== Agk – Acylglycerol kinase mitochondrial in Mesocricetus auratus ==

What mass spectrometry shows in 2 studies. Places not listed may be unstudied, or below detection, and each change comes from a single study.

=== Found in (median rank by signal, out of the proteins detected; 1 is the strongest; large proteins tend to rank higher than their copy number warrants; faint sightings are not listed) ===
  inferior colliculus — #710 of 5000 (1 study)
  BHK-21 cells — #1100 of 7000 (1 study)

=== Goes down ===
  4 °C cold exposure vs 37 °C — hamster BHK-21 fibroblast cells — 1.3-fold (n=4)